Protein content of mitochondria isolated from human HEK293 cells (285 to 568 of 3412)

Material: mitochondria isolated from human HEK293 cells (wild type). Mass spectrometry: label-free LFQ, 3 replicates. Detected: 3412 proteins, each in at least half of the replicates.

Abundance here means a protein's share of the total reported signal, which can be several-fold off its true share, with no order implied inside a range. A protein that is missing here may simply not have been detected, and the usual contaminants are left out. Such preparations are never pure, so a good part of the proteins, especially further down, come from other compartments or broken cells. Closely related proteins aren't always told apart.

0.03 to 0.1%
* AARS2 (Alanine--tRNA ligase, mitochondrial) [Q5JTZ9]
* AASS (Alpha-aminoadipic semialdehyde synthase, mitochondrial) [Q9UDR5]
* ABCD3 (ATP-binding cassette sub-family D member 3) [P28288]
* ACAD9 (Complex I assembly factor ACAD9, mitochondrial) [Q9H845]
* ACADSB (Short/branched chain specific acyl-CoA dehydrogenase, mitochondrial) [P45954]
* ACADVL (Very long-chain specific acyl-CoA dehydrogenase, mitochondrial) [P49748]
* ACOT1 (Acyl-coenzyme A thioesterase 1) [Q86TX2]
* ACOT9 (Acyl-coenzyme A thioesterase 9, mitochondrial) [Q9Y305]
* ACSL3 (Fatty acid CoA ligase Acsl3) [O95573]
* ACSL4 (Long-chain-fatty-acid--CoA ligase 4) [O60488]
* ACTN1 (Alpha-actinin-1) [P12814]
* AFDN (Afadin) [P55196]
* AGPS (Alkyldihydroxyacetonephosphate synthase, peroxisomal) [O00116]
* AK4 (Adenylate kinase 4, mitochondrial) [P27144]
* AKAP1 (A-kinase anchor protein 1, mitochondrial) [Q92667]
* ALCAM (CD166 antigen) [Q13740]
* ALDH5A1 (Succinate-semialdehyde dehydrogenase, mitochondrial) [P51649]
* AP2A1 (AP-2 complex subunit alpha-1) [O95782]
* AP2M1 (AP-2 complex subunit mu) [Q96CW1]
* ARG2 (Arginase-2, mitochondrial) [P78540]
* ATP1B1 (Sodium/potassium-transporting ATPase subunit beta-1) [P05026]
* ATP2B1 (Plasma membrane calcium-transporting ATPase 1) [P20020]
* ATP5ME (ATP synthase F(0) complex subunit e, mitochondrial) [P56385]
* ATP5MF (ATP synthase F(0) complex subunit f, mitochondrial) [P56134]
* ATP5MG (ATP synthase F(0) complex subunit g, mitochondrial) [O75964]
* ATP5MK (ATP synthase F(0) complex subunit k, mitochondrial) [Q96IX5]
* BANF1 (Barrier-to-autointegration factor) [O75531]
* BCKDHA (2-oxoisovalerate dehydrogenase subunit alpha, mitochondrial) [P12694]
* CADM1 (Cell adhesion molecule 1) [Q9BY67]
* CARS2 (Probable cysteine--tRNA ligase, mitochondrial) [Q9HA77]
* CASK (Peripheral plasma membrane protein CASK) [O14936]
* CAT (Catalase) [P04040]
* CAV1 (Caveolin-1) [Q03135]
* CD59 (CD59 glycoprotein) [P13987]
* CD9 (CD9 antigen) [P21926]
* CDC42 (Cell division control protein 42 homolog) [P60953]
* CHCHD4 (Mitochondrial intermembrane space import and assembly protein 40) [Q8N4Q1]
* CISD1 (CDGSH iron-sulfur domain-containing protein 1) [Q9NZ45]
* CLPB (Mitochondrial disaggregase) [Q9H078]
* CLPP (ATP-dependent Clp protease proteolytic subunit, mitochondrial) [Q16740]
* CNP (2',3'-cyclic-nucleotide 3'-phosphodiesterase) [P09543]
* CNPY2 (Protein canopy homolog 2) [Q9Y2B0]
* COA3 (Cytochrome c oxidase assembly factor 3 homolog, mitochondrial) [Q9Y2R0]
* COA6 (Cytochrome c oxidase assembly factor 6 homolog) [Q5JTJ3]
* COA7 (Cytochrome c oxidase assembly factor 7) [Q96BR5]
* COLGALT1 (Procollagen galactosyltransferase 1) [Q8NBJ5]
* CORO1C (Coronin-1C) [Q9ULV4]
* CORO7/PAM16 (Coronin-7) [P57737]
* COX6B1 (Cytochrome c oxidase subunit 6B1) [P14854]
* CPT2 (Carnitine O-palmitoyltransferase 2, mitochondrial) [P23786]
* CPVL (Probable serine carboxypeptidase CPVL) [Q9H3G5]
* CRYZ (Quinone oxidoreductase) [Q08257]
* CSE1L (Exportin-2) [P55060]
* CTNNB1 (Catenin beta-1) [P35222]
* CTNND1 (Catenin delta-1) [O60716]
* CTSD (Cathepsin D) [P07339]
* CYB5B (Cytochrome b5 type B) [O43169]
* CYCS (Cytochrome c) [P99999]
* DAP3 (Small ribosomal subunit protein mS29) [P51398]
* DARS1 (Aspartate--tRNA ligase, cytoplasmic) [P14868]
* DBN1 (Drebrin) [Q16643]
* DDOST (Dolichyl-diphosphooligosaccharide--protein glycosyltransferase 48 kDa subunit) [P39656]
* DHTKD1 (2-oxoadipate dehydrogenase complex component E1) [Q96HY7]
* DIABLO (Diablo IAP-binding mitochondrial protein) [Q9NR28]
* DNAJA3 (DnaJ homolog subfamily A member 3, mitochondrial) [Q96EY1]
* DSG2 (Desmoglein-2) [Q14126]
* EEA1 (Early endosome antigen 1) [Q15075]
* EEF1G (Elongation factor 1-gamma) [P26641]
* EPHX1 (Epoxide hydrolase 1) [P07099]
* ERLIN2 (Erlin-2) [O94905]
* ERP29 (Endoplasmic reticulum resident protein 29) [P30040]
* FAM136A (Protein FAM136A) [Q96C01]
* FAM162A (Protein FAM162A) [Q96A26]
* FAM3C (Protein FAM3C) [Q92520]
* FDFT1 (Squalene synthase) [P37268]
* FDXR (NADPH:adrenodoxin oxidoreductase, mitochondrial) [P22570]
* FECH (Ferrochelatase, mitochondrial) [P22830]
* FKBP8 (Peptidyl-prolyl cis-trans isomerase FKBP8) [Q14318]
* FLNB (Filamin-B) [O75369]
* FLOT1 (Flotillin-1) [O75955]
* FLOT2 (Flotillin-2) [Q14254]
* GALNT2 (Polypeptide N-acetylgalactosaminyltransferase 2) [Q10471]
* GFM1 (Elongation factor G, mitochondrial) [Q96RP9]
* GGH (Gamma-glutamyl hydrolase) [Q92820]
* GK/GK3 (Glycerol kinase) [P32189]
* GLDC (Glycine dehydrogenase (decarboxylating), mitochondrial) [P23378]
* GLG1 (Golgi apparatus protein 1) [Q92896]
* GLRX5 (Glutaredoxin-related protein 5, mitochondrial) [Q86SX6]
* GLS (Glutaminase kidney isoform, mitochondrial) [O94925]
* GNAS (Guanine nucleotide-binding protein G(s) subunit alpha isoforms short) [P63092]
* GNG12 (Guanine nucleotide-binding protein G(I)/G(S)/G(O) subunit gamma-12) [Q9UBI6]
* GPD2 (Glycerol-3-phosphate dehydrogenase, mitochondrial) [P43304]
* GPI (Glucose-6-phosphate isomerase) [P06744]
* HACD3 (Very-long-chain (3R)-3-hydroxyacyl-CoA dehydratase 3) [Q9P035]
* HADH (Hydroxyacyl-coenzyme A dehydrogenase, mitochondrial) [Q16836]
* HARS2 (Histidine--tRNA ligase, mitochondrial) [P49590]
* HDHD5 (Haloacid dehalogenase-like hydrolase domain-containing 5) [Q9BXW7]
* HIBCH (3-hydroxyisobutyryl-CoA hydrolase, mitochondrial) [Q6NVY1]
* HNRNPA3 (Heterogeneous nuclear ribonucleoprotein A3) [P51991]
* HNRNPK (Heterogeneous nuclear ribonucleoprotein K) [P61978]
* HNRNPM (Heterogeneous nuclear ribonucleoprotein M) [P52272]
* HNRNPU (Heterogeneous nuclear ribonucleoprotein U) [Q00839]
* HSD17B12 (Very-long-chain 3-oxoacyl-CoA reductase) [Q53GQ0]
* IARS1 (Isoleucine--tRNA ligase, cytoplasmic) [P41252]
* IGF2BP1 (Insulin-like growth factor 2 mRNA-binding protein 1) [Q9NZI8]
* IPO5 (Importin-5) [O00410]
* IQGAP2 (Ras GTPase-activating-like protein IQGAP2) [Q13576]
* ITPR3 (Inositol 1,4,5-trisphosphate-gated calcium channel ITPR3) [Q14573]
* IVD (Isovaleryl-CoA dehydrogenase, mitochondrial) [P26440]
* JUP (Junction plakoglobin) [P14923]
* KIF5B (Kinesin-1 heavy chain) [P33176]
* KPNB1 (Importin subunit beta-1) [Q14974]
* KRT8 (Keratin, type II cytoskeletal 8) [P05787]
* LAMB1 (Laminin subunit beta-1) [P07942]
* LAMC1 (Laminin subunit gamma-1) [P11047]
* LAMP1 (Lysosome-associated membrane glycoprotein 1) [P11279]
* LAMP2 (Lysosome-associated membrane glycoprotein 2) [P13473]
* LBR (Delta(14)-sterol reductase LBR) [Q14739]
* LGALS3BP (Galectin-3-binding protein) [Q08380]
* LIMA1 (LIM domain and actin-binding protein 1) [Q9UHB6]
* LIN7C (Protein lin-7 homolog C) [Q9NUP9]
* LMAN1 (Protein ERGIC-53) [P49257]
* LMAN2 (Vesicular integral-membrane protein VIP36) [Q12907]
* LMNB1 (Lamin-B1) [P20700]
* LRPAP1 (Alpha-2-macroglobulin receptor-associated protein) [P30533]
* LYRM7 (Complex III assembly factor LYRM7) [Q5U5X0]
* MACF1 (Microtubule-actin cross-linking factor 1, isoforms 1/2/3/4/5) [Q9UPN3]
* MANF (Mesencephalic astrocyte-derived neurotrophic factor) [P55145]
* MARCKSL1 (MARCKS-related protein) [P49006]
* MARS1 (Methionine--tRNA ligase, cytoplasmic) [P56192]
* MIPEP (Mitochondrial intermediate peptidase) [Q99797]
* MIX23 (Protein MIX23) [Q4VC31]
* MLEC (Malectin) [Q14165]
* MMUT (Methylmalonyl-CoA mutase, mitochondrial) [P22033]
* MOGS (Mannosyl-oligosaccharide glucosidase) [Q13724]
* MRPL11 (Large ribosomal subunit protein uL11m) [Q9Y3B7]
* MRPL17 (Large ribosomal subunit protein bL17m) [Q9NRX2]
* MRPL37 (Large ribosomal subunit protein mL37) [Q9BZE1]
* MRPL39 (Large ribosomal subunit protein mL39) [Q9NYK5]
* MRPL45 (Large ribosomal subunit protein mL45) [Q9BRJ2]
* MRPL46 (Large ribosomal subunit protein mL46) [Q9H2W6]
* MRPS23 (Small ribosomal subunit protein mS23) [Q9Y3D9]
* MRPS25 (Small ribosomal subunit protein mS25) [P82663]
* MRPS27 (Small ribosomal subunit protein mS27) [Q92552]
* MRPS31 (Small ribosomal subunit protein mS31) [Q92665]
* MRPS34 (Small ribosomal subunit protein mS34) [P82930]
* MRPS5 (Small ribosomal subunit protein uS5m) [P82675]
* MRPS6 (Small ribosomal subunit protein bS6m) [P82932]
* MRPS9 (Small ribosomal subunit protein uS9m) [P82933]
* MT-ATP8 (ATP synthase F(0) complex subunit 8) [P03928]
* MT-CO3 (Cytochrome c oxidase subunit 3) [P00414]
* MTCH2 (Mitochondrial carrier homolog 2) [Q9Y6C9]
* MTDH (Protein LYRIC) [Q86UE4]
* MTHFD2 (Bifunctional methylenetetrahydrofolate dehydrogenase/cyclohydrolase, mitochondrial) [P13995]
* MTX1 (Metaxin-1) [Q13505]
* MTX2 (Metaxin-2) [O75431]
* MYO1B (Unconventional myosin-Ib) [O43795]
* MYO1D (Unconventional myosin-Id) [O94832]
* NAMPT (Nicotinamide phosphoribosyltransferase) [P43490]
* NCAM1 (Neural cell adhesion molecule 1) [P13591]
* NCL (Nucleolin) [P19338]
* NDUFA10 (NADH dehydrogenase [ubiquinone] 1 alpha subcomplex subunit 10, mitochondrial) [O95299]
* NDUFA4 (Cytochrome c oxidase subunit NDUFA4) [O00483]
* NDUFA5 (NADH dehydrogenase [ubiquinone] 1 alpha subcomplex subunit 5) [Q16718]
* NDUFA8 (NADH dehydrogenase [ubiquinone] 1 alpha subcomplex subunit 8) [P51970]
* NDUFA9 (NADH dehydrogenase [ubiquinone] 1 alpha subcomplex subunit 9, mitochondrial) [Q16795]
* NDUFS8 (NADH dehydrogenase [ubiquinone] iron-sulfur protein 8, mitochondrial) [O00217]
* NDUFV1 (NADH dehydrogenase [ubiquinone] flavoprotein 1, mitochondrial) [P49821]
* NDUFV3 (NADH dehydrogenase [ubiquinone] flavoprotein 3, mitochondrial) [P56181]
* NFS1 (Cysteine desulfurase) [Q9Y697]
* NIPSNAP1 (Protein NipSnap homolog 1) [Q9BPW8]
* NIPSNAP2 (Protein NipSnap homolog 2) [O75323]
* NOMO1 (BOS complex subunit NOMO1) [Q15155]
* NONO (Non-POU domain-containing octamer-binding protein) [Q15233]
* NSF (Vesicle-fusing ATPase) [P46459]
* NUCB2 (Nucleobindin-2) [P80303]
* NUDT19 (Acyl-coenzyme A diphosphatase NUDT19) [A8MXV4]
* NUP210 (Nuclear pore membrane glycoprotein 210) [Q8TEM1]
* OXA1L (Mitochondrial inner membrane protein OXA1L) [Q15070]
* P4HA1 (Prolyl 4-hydroxylase subunit alpha-1) [P13674]
* PA2G4 (Proliferation-associated protein 2G4) [Q9UQ80]
* PABPC1 (Polyadenylate-binding protein 1) [P11940]
* PALS2 (Protein PALS2) [Q9NZW5]
* PARK7 (Parkinson disease protein 7) [Q99497]
* PCBP2 (Poly(rC)-binding protein 2) [Q15366]
* PCM1 (Pericentriolar material 1 protein) [Q15154]
* PCMT1 (Protein-L-isoaspartate(D-aspartate) O-methyltransferase) [P22061]
* PGAM1 (Phosphoglycerate mutase 1) [P18669]
* PGD (6-phosphogluconate dehydrogenase, decarboxylating) [P52209]
* PGK1 (Phosphoglycerate kinase 1) [P00558]
* PHGDH (D-3-phosphoglycerate dehydrogenase) [O43175]
* PKP2 (Plakophilin-2) [Q99959]
* PLXNB2 (Plexin-B2) [O15031]
* POLDIP2 (Polymerase delta-interacting protein 2) [Q9Y2S7]
* POLRMT (DNA-directed RNA polymerase, mitochondrial) [O00411]
* POR (NADPH--cytochrome P450 reductase) [P16435]
* PPA2 (Inorganic pyrophosphatase 2, mitochondrial) [Q9H2U2]
* PPP1CC (Serine/threonine-protein phosphatase PP1-gamma catalytic subunit) [P36873]
* PPP2R1A (Serine/threonine-protein phosphatase 2A 65 kDa regulatory subunit A alpha isoform) [P30153]
* PRDX2 (Peroxiredoxin-2) [P32119]
* PRDX5 (Peroxiredoxin-5, mitochondrial) [P30044]
* PTCD3 (Small ribosomal subunit protein mS39) [Q96EY7]
* PTGFRN (Prostaglandin F2 receptor negative regulator) [Q9P2B2]
* PTPN1 (Tyrosine-protein phosphatase non-receptor type 1) [P18031]
* PUS1 (Pseudouridylate synthase 1 homolog) [Q9Y606]
* RAB10 (Ras-related protein Rab-10) [P61026]
* RAB5C (Ras-related protein Rab-5C) [P51148]
* RACK1 (Small ribosomal subunit protein RACK1) [P63244]
* RAN (GTP-binding nuclear protein Ran) [P62826]
* RANGAP1 (Ran GTPase-activating protein 1) [P46060]
* RARS1 (Arginine--tRNA ligase, cytoplasmic) [P54136]
* RCN1 (Reticulocalbin-1) [Q15293]
* RCN2 (Reticulocalbin-2) [Q14257]
* RHOA (Transforming protein RhoA) [P61586]
* RHOT2 (Mitochondrial Rho GTPase 2) [Q8IXI1]
* RPL10A (Large ribosomal subunit protein uL1) [P62906]
* RPL12 (Large ribosomal subunit protein uL11) [P30050]
* RPL17 (Large ribosomal subunit protein uL22) [P18621]
* RPL18 (Large ribosomal subunit protein eL18) [Q07020]
* RPL19 (Large ribosomal subunit protein eL19) [P84098]
* RPL23 (Large ribosomal subunit protein uL14) [P62829]
* RPL23A (Large ribosomal subunit protein uL23) [P62750]
* RPL26 (Large ribosomal subunit protein uL24) [P61254]
* RPL27A (Large ribosomal subunit protein uL15) [P46776]
* RPL29 (Large ribosomal subunit protein eL29) [P47914]
* RPL3 (Large ribosomal subunit protein uL3) [P39023]
* RPL31 (Large ribosomal subunit protein eL31) [P62899]
* RPLP1 (Large ribosomal subunit protein P1) [P05386]
* RPS12 (Small ribosomal subunit protein eS12) [P25398]
* RPS2 (Small ribosomal subunit protein uS5) [P15880]
* RPS23 (Small ribosomal subunit protein uS12) [P62266]
* RPS3 (Small ribosomal subunit protein uS3) [P23396]
* RPS3A (Small ribosomal subunit protein eS1) [P61247]
* RPS4X (Small ribosomal subunit protein eS4, X isoform) [P62701]
* RTN4 (Reticulon-4) [Q9NQC3]
* SACM1L (Phosphatidylinositol-3-phosphatase SAC1) [Q9NTJ5]
* SAMM50 (Sorting and assembly machinery component 50 homolog) [Q9Y512]
* SCO2 (Protein SCO2 homolog, mitochondrial) [O43819]
* SCRIB (Protein scribble homolog) [Q14160]
* SDF4 (45 kDa calcium-binding protein) [Q9BRK5]
* SEC22B (Vesicle-trafficking protein SEC22b) [O75396]
* SEC63 (Translocation protein SEC63 homolog) [Q9UGP8]
* SERBP1 (SERPINE1 mRNA-binding protein 1) [Q8NC51]
* SERPINH1 (Serpin H1) [P50454]
* SLC25A11 (Mitochondrial 2-oxoglutarate/malate carrier protein) [Q02978]
* SLC25A24 (Mitochondrial adenyl nucleotide antiporter SLC25A24) [Q6NUK1]
* SLC25A6 (ADP/ATP translocase 3) [P12236]
* SLC4A7 (Sodium bicarbonate cotransporter 3) [Q9Y6M7]
* SPTBN2 (Spectrin beta chain, non-erythrocytic 2) [O15020]
* SRP14 (Signal recognition particle 14 kDa protein) [P37108]
* SRPRA (Signal recognition particle receptor subunit alpha) [P08240]
* SRPRB (Signal recognition particle receptor subunit beta) [Q9Y5M8]
* SSR1 (Translocon-associated protein subunit alpha) [P43307]
* SSR4 (Translocon-associated protein subunit delta) [P51571]
* STIP1 (Stress-induced-phosphoprotein 1) [P31948]
* STT3A (Dolichyl-diphosphooligosaccharide--protein glycosyltransferase subunit STT3A) [P46977]
* SUCLG2 (Succinate--CoA ligase [GDP-forming] subunit beta, mitochondrial) [Q96I99]
* SUPV3L1 (ATP-dependent RNA helicase SUPV3L1, mitochondrial) [Q8IYB8]
* SYNCRIP (Heterogeneous nuclear ribonucleoprotein Q) [O60506]
* TACO1 (Translational activator of cytochrome c oxidase 1) [Q9BSH4]
* TARS2 (Threonine--tRNA ligase, mitochondrial) [Q9BW92]
* TFRC (Transferrin receptor protein 1) [P02786]
* TIMM9 (Mitochondrial import inner membrane translocase subunit Tim9) [Q9Y5J7]
* TJP1 (Tight junction protein 1) [Q07157]
* TKT (Transketolase) [P29401]
* TLN1 (Talin-1) [Q9Y490]
* TM9SF3 (Transmembrane 9 superfamily member 3) [Q9HD45]
* TMED10 (Transmembrane emp24 domain-containing protein 10) [P49755]
* TMX1 (Thioredoxin-related transmembrane protein 1) [Q9H3N1]
* TOMM22 (Mitochondrial import receptor subunit TOM22 homolog) [Q9NS69]
* TOMM40 (Mitochondrial import receptor subunit TOM40 homolog) [O96008]
* TOR1AIP2 (Torsin-1A-interacting protein 2) [Q8NFQ8]
* TPM3 (Tropomyosin alpha-3 chain) [P06753]
* TST (Thiosulfate sulfurtransferase) [Q16762]
* TXNDC12 (Thioredoxin domain-containing protein 12) [O95881]
* UCHL1 (Ubiquitin carboxyl-terminal hydrolase isozyme L1) [P09936]
* UQCRB (Cytochrome b-c1 complex subunit 7) [P14927]
* UQCRH (Cytochrome b-c1 complex subunit 6, mitochondrial) [P07919]
* UQCRQ (Cytochrome b-c1 complex subunit 8) [O14949]
* VCP (Transitional endoplasmic reticulum ATPase) [P55072]
* VWA8 (von Willebrand factor A domain-containing protein 8) [A3KMH1]
* YARS2 (Tyrosine--tRNA ligase, mitochondrial) [Q9Y2Z4]
* YME1L1 (ATP-dependent zinc metalloprotease YME1L1) [Q96TA2]
* YWHAB (14-3-3 protein beta/alpha) [P31946]